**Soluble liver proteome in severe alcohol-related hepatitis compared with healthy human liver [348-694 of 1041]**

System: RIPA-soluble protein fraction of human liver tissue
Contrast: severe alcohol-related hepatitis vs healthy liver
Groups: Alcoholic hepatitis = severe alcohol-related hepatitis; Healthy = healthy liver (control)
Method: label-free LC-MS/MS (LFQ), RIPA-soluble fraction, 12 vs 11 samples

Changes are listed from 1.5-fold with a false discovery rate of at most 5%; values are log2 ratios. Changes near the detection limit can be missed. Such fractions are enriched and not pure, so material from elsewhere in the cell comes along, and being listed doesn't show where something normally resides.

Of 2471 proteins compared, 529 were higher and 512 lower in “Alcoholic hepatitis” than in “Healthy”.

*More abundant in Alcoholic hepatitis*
ADGRE5: +1.6, 12/12 agree; KRT18: +1.6, 12/12 agree; GLG1: +1.5, 12/12 agree; PLSCR1: +1.5, 12/12 agree; MYO1D: +1.5, 10/10 agree; VCL: +1.5, 12/12 agree; CTSL: +1.5, 12/12 agree; HLA-DPB1: +1.5, 12/12 agree; TAGLN2: +1.5, 11/12 agree; CALD1: +1.5, 12/12 agree; TAPBP: +1.5, 12/12 agree; CRYAB: +1.5, 12/12 agree; TGM2: +1.5, 11/12 agree; KRT8: +1.5, 12/12 agree; NUMA1: +1.5, 12/12 agree; JCHAIN: +1.5, 12/12 agree; LAMA4: +1.5, 12/12 agree; NEXN: +1.5, 12/12 agree; CD163: +1.4, 12/12 agree; SEPTIN11: +1.4, 12/12 agree; PTMA: +1.4, 12/12 agree; ARHGDIB: +1.4, 12/12 agree; IGKV2-30: +1.4, 7/7 agree.
MPRIP: +1.4, 12/12 agree; SCRN1: +1.4, 12/12 agree; RNASET2: +1.4, 12/12 agree; CCDC6: +1.4, 8/8 agree; ANXA4: +1.4, 12/12 agree; TXNRD1: +1.4, 12/12 agree; PLVAP: +1.4, 10/10 agree; ABHD12: +1.4, 6/6 agree; RCC2: +1.3, 12/12 agree; TLN2: +1.3, 12/12 agree; LGALS4: +1.3, 12/12 agree; GPD2: +1.3, 12/12 agree; LBP: +1.3, 9/10 agree; GBP2: +1.3, 12/12 agree; ALDOA: +1.3, 12/12 agree; MSN: +1.3, 12/12 agree; TMSB4X: +1.3, 12/12 agree; SEPTIN7: +1.3, 12/12 agree; MYL9: +1.3, 12/12 agree; HLA-H: +1.3, 12/12 agree; RAB8B: +1.3, 12/12 agree; LYZ: +1.3, 11/12 agree; EFEMP2: +1.3, 12/12 agree.
COTL1: +1.3, 12/12 agree; NNMT: +1.3, 11/12 agree; APOD: +1.3, 11/12 agree; SET/SETSIP: +1.3, 12/12 agree; SERPINH1: +1.2, 12/12 agree; MRPL2: +1.2, 8/8 agree; STEAP4: +1.2, 12/12 agree; MYLK: +1.2, 12/12 agree; KIF5B: +1.2, 12/12 agree; CAP1: +1.2, 12/12 agree; LGALS1: +1.2, 12/12 agree; YWHAZ: +1.2, 12/12 agree; CD44: +1.2, 12/12 agree; TPP1: +1.2, 10/12 agree; ARHGAP1: +1.2, 12/12 agree; DPP7: +1.2, 12/12 agree; HLA-A: +1.2, 12/12 agree; M6PR: +1.2, 12/12 agree; NARS1: +1.2, 11/12 agree; RRAS: +1.2, 12/12 agree; CASP1: +1.2, 12/12 agree; HCLS1: +1.2, 10/10 agree; BASP1: +1.2, 12/12 agree.
NXF1: +1.2, 11/12 agree; HNRNPUL1: +1.2, 12/12 agree; LSP1: +1.2, 6/6 agree; SUN2: +1.2, 12/12 agree; SEPTIN2: +1.2, 12/12 agree; ARPC2: +1.2, 12/12 agree; UBA52/UBB/UBC: +1.2, 12/12 agree; MAPK1: +1.2, 12/12 agree; GRB2: +1.2, 12/12 agree; PSMB10: +1.2, 12/12 agree; VAT1: +1.1, 12/12 agree; NEDD4: +1.1, 5/6 agree; FOLR2: +1.1, 12/12 agree; LMNB2: +1.1, 12/12 agree; GGT1/GGT3P/GGT2P: +1.1, 11/12 agree; LDHB: +1.1, 12/12 agree; NRP1: +1.1, 12/12 agree; MARCKSL1: +1.1, 8/8 agree; LPP: +1.1, 12/12 agree; CORO1C: +1.1, 12/12 agree; IMPA1: +1.1, 11/11 agree; ATP6V1G1: +1.1, 12/12 agree; RCSD1: +1.1, 11/11 agree.
EPS15L1: +1.1, 11/11 agree; CPVL: +1.1, 10/10 agree; PPT1: +1.1, 11/12 agree; IGLC2: +1.1, 12/12 agree; CLIC1: +1.1, 12/12 agree; SFXN3: +1.1, 12/12 agree; CTSH: +1.1, 11/12 agree; TWF2: +1.1, 12/12 agree; TMEM43: +1.1, 12/12 agree; HLA-C: +1.1, 12/12 agree; GNPDA1: +1.1, 12/12 agree; EEA1: +1.1, 12/12 agree; SQOR: +1.1, 12/12 agree; ALPL: +1.1, 11/11 agree; ARSA: +1.1, 12/12 agree; CD81: +1.1, 12/12 agree; SH3BGRL: +1.1, 12/12 agree; SEPTIN4: +1.1, 8/8 agree; ACP2: +1.0, 8/10 agree; CREG1: +1.0, 10/10 agree; MYL12A/MYL12B: +1.0, 11/12 agree; RAD50: +1.0, 12/12 agree; TNS2: +1.0, 9/11 agree.
PDLIM7: +1.0, 11/12 agree; ACOT9: +1.0, 12/12 agree; CKAP4: +1.0, 12/12 agree; ACTC1/ACTA2: +1.0, 12/12 agree; NPTN: +1.0, 12/12 agree; TLN1: +1.0, 12/12 agree; SUB1: +1.0, 11/12 agree; ACTN1: +1.0, 12/12 agree; PRCP: +1.0, 11/12 agree; LGMN: +1.0, 11/12 agree; BST1: +1.0, 10/10 agree; GMDS: +1.0, 10/12 agree; TJP1: +1.0, 12/12 agree; ITGB1: +1.0, 12/12 agree; B2M: +1.0, 12/12 agree; STAB1: +1.0, 11/12 agree; LGALS3BP: +1.0, 12/12 agree; ARPC1B: +1.0, 12/12 agree; PEA15: +1.0, 9/11 agree; RPS27A: +1.0, 12/12 agree; GSTM3: +1.0, 11/12 agree; SRI: +1.0, 12/12 agree; PTGIS: +1.0, 11/12 agree.
TM9SF3: +1.0, 12/12 agree; CASK: +1.0, 9/9 agree; HLA-B: +1.0, 12/12 agree; DYNC1H1: +1.0, 12/12 agree; EML2: +1.0, 12/12 agree; DST: +1.0, 7/7 agree; UACA: +1.0, 10/12 agree; TBCB: +1.0, 12/12 agree; SORBS1: +1.0, 12/12 agree; CTSB: +1.0, 11/12 agree; ME2: +1.0, 11/12 agree; VPS26A: +1.0, 12/12 agree; GNB4: +1.0, 12/12 agree; ACTG1/ACTB: +1.0, 12/12 agree; FUBP1: +1.0, 12/12 agree; IGLL5/IGLC1: +1.0, 11/12 agree; STMN1: +1.0, 9/12 agree; LMNA: +0.9, 12/12 agree; LAD1: +0.9, 9/10 agree; GIMAP4: +0.9, 11/12 agree; TYMP: +0.9, 11/12 agree; GNB1: +0.9, 12/12 agree; RAP2B/RAP2A: +0.9, 12/12 agree.
GAA: +0.9, 11/12 agree; SLC30A7: +0.9, 9/10 agree; CYFIP1: +0.9, 11/12 agree; EPB41L2: +0.9, 12/12 agree; SLC35F6: +0.9, 7/7 agree; YWHAH: +0.9, 12/12 agree; CAP2: +0.9, 12/12 agree; IFI16: +0.9, 12/12 agree; GNG12: +0.9, 12/12 agree; ILK: +0.9, 12/12 agree; ARPC4: +0.9, 12/12 agree; SAMHD1: +0.9, 11/12 agree; PACSIN2: +0.9, 12/12 agree.

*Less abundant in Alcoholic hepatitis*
GC: -1.6, 12/12 agree; CYB5A: -1.6, 12/12 agree; PECR: -1.6, 12/12 agree; FASN: -1.6, 12/12 agree; MPC2: -1.6, 11/11 agree; FAHD2A/FAHD2B: -1.6, 12/12 agree; GATM: -1.6, 12/12 agree; PRDX5: -1.6, 12/12 agree; ECHS1: -1.6, 12/12 agree; GCHFR: -1.6, 12/12 agree; GLYATL1: -1.6, 12/12 agree; DHRS4/DHRS4L2: -1.6, 12/12 agree; NADK2: -1.5, 12/12 agree; MVD: -1.5, 9/9 agree; HINT2: -1.5, 12/12 agree; ACAA2: -1.5, 12/12 agree; ABHD14B: -1.5, 12/12 agree; UGP2: -1.5, 12/12 agree; AOX1: -1.5, 12/12 agree; SLC25A12: -1.5, 12/12 agree; ACOT1: -1.5, 12/12 agree.
PYGL: -1.5, 12/12 agree; ACADS: -1.5, 12/12 agree; GYS2: -1.5, 10/11 agree; SCP2: -1.5, 12/12 agree; ASS1: -1.5, 12/12 agree; HADH: -1.5, 12/12 agree; GSTT2B/GSTT2: -1.5, 9/9 agree; ECHDC1: -1.5, 8/8 agree; AIG1: -1.5, 11/12 agree; MT-ATP6: -1.5, 10/11 agree; PRPSAP1: -1.5, 11/11 agree; BLVRB: -1.4, 12/12 agree; ACAT1: -1.4, 12/12 agree; IDH2: -1.4, 12/12 agree; GPHN: -1.4, 10/10 agree; HNRNPAB: -1.4, 5/6 agree; CA1: -1.4, 11/12 agree; FGGY: -1.4, 10/10 agree; GBE1: -1.4, 11/12 agree; TACO1: -1.4, 12/12 agree; DHTKD1: -1.4, 12/12 agree.
PCYT2: -1.4, 12/12 agree; ENO3: -1.4, 12/12 agree; ITPR2: -1.4, 9/9 agree; UGDH: -1.4, 12/12 agree; HSD17B10: -1.4, 12/12 agree; DBT: -1.4, 12/12 agree; GNPNAT1: -1.4, 11/11 agree; SOD1: -1.4, 12/12 agree; CYP27A1: -1.4, 11/12 agree; NAPRT: -1.4, 12/12 agree; TF: -1.4, 12/12 agree; SUCLG2: -1.4, 12/12 agree; PDZK1: -1.3, 12/12 agree; CBS: -1.3, 12/12 agree; GPT: -1.3, 12/12 agree; SERPINC1: -1.3, 12/12 agree; PTMS: -1.3, 11/12 agree; NIT2: -1.3, 12/12 agree; TECR: -1.3, 12/12 agree; MMUT: -1.3, 12/12 agree; ATP5PO: -1.3, 12/12 agree.
HSD11B1: -1.3, 12/12 agree; AKR1A1: -1.3, 12/12 agree; COMT: -1.3, 12/12 agree; LONP1: -1.3, 11/12 agree; AKR1C1: -1.3, 12/12 agree; ALDH6A1: -1.3, 12/12 agree; GOT2: -1.3, 12/12 agree; ALDH9A1: -1.3, 12/12 agree; ENTPD5: -1.3, 12/12 agree; F12: -1.3, 6/6 agree; ADK: -1.3, 12/12 agree; SLC25A22: -1.3, 11/11 agree; EIF4B: -1.3, 10/11 agree; ALDH5A1: -1.2, 12/12 agree; MAT1A: -1.2, 12/12 agree; MTTP: -1.2, 12/12 agree; SLC38A4: -1.2, 8/8 agree; PCBD1: -1.2, 12/12 agree; SLCO1B1: -1.2, 10/11 agree; IDH1: -1.2, 12/12 agree; BPHL: -1.2, 12/12 agree.
AFMID: -1.2, 10/10 agree; DHCR7: -1.2, 11/12 agree; CTH: -1.2, 12/12 agree; SUCLG1: -1.2, 11/12 agree; BCKDHA: -1.2, 12/12 agree; MTHFS: -1.2, 11/12 agree; PRXL2A: -1.2, 12/12 agree; CFI: -1.2, 12/12 agree; CBR1: -1.2, 12/12 agree; HAGH: -1.2, 12/12 agree; HDHD3: -1.2, 12/12 agree; TIMM8A: -1.2, 12/12 agree; APOB: -1.2, 12/12 agree; GPT2: -1.2, 12/12 agree; SEPSECS: -1.2, 10/10 agree; MT-ATP8: -1.2, 12/12 agree; ECH1: -1.2, 12/12 agree; MPST: -1.2, 12/12 agree; ETFDH: -1.2, 12/12 agree; AKR1C3: -1.2, 12/12 agree; SPRYD4: -1.2, 12/12 agree.
AGXT: -1.2, 11/12 agree; BCKDHB: -1.2, 12/12 agree; MSRA: -1.2, 12/12 agree; FBP1: -1.2, 12/12 agree; HINT1: -1.2, 12/12 agree; AKR1C2: -1.2, 12/12 agree; AMACR: -1.1, 10/11 agree; PRODH2: -1.1, 10/10 agree; HIBCH: -1.1, 12/12 agree; ACAD11: -1.1, 11/12 agree; NDUFA4: -1.1, 9/10 agree; RTN4: -1.1, 12/12 agree; XYLB: -1.1, 11/11 agree; UAP1: -1.1, 12/12 agree; UBXN4: -1.1, 11/12 agree; PGRMC1: -1.1, 12/12 agree; MTARC2: -1.1, 12/12 agree; HNRNPA2B1: -1.1, 11/12 agree; ECI2: -1.1, 12/12 agree; DNAJC25: -1.1, 2/2 agree; NIPSNAP1: -1.1, 12/12 agree.
MACROD1: -1.1, 5/5 agree; PCK1: -1.1, 9/12 agree; CPS1: -1.1, 12/12 agree; MGST1: -1.1, 12/12 agree; OPLAH: -1.1, 12/12 agree; HSD17B8: -1.1, 12/12 agree; ACSF2: -1.1, 10/12 agree; HPR: -1.1, 12/12 agree; AMBP: -1.1, 11/12 agree; ASGR1: -1.1, 11/12 agree; SEC22B: -1.1, 11/12 agree; PDIA5: -1.1, 11/12 agree; A1CF: -1.1, 12/12 agree; FH: -1.1, 12/12 agree; FXYD1: -1.1, 7/8 agree; REEP6: -1.1, 11/11 agree; ACY1: -1.1, 12/12 agree; PHKG2: -1.1, 3/3 agree; PPIF: -1.1, 12/12 agree; ITIH1: -1.1, 10/10 agree; SLC25A1: -1.0, 12/12 agree.
C11orf54: -1.0, 12/12 agree; CRYL1: -1.0, 12/12 agree; CES2: -1.0, 12/12 agree; EHHADH: -1.0, 11/12 agree; AASS: -1.0, 12/12 agree; SFXN1: -1.0, 12/12 agree; HP: -1.0, 12/12 agree; ARG1: -1.0, 12/12 agree; TIMM8B: -1.0, 8/8 agree; NUDT5: -1.0, 12/12 agree; PTGR1: -1.0, 12/12 agree; ABCB11: -1.0, 10/10 agree; PRKAG1: -1.0, 10/10 agree; TTC38: -1.0, 12/12 agree; TIMM13: -1.0, 10/12 agree; SUOX: -1.0, 12/12 agree; PLG: -1.0, 10/11 agree; LHPP: -1.0, 12/12 agree; GBA3: -1.0, 3/3 agree; SLC25A18: -1.0, 10/10 agree; HIBADH: -1.0, 12/12 agree.
PRDX6: -1.0, 12/12 agree; SLC38A3: -1.0, 9/11 agree; SNTB1: -1.0, 11/11 agree; CBR4: -1.0, 9/11 agree; KYNU: -1.0, 10/12 agree.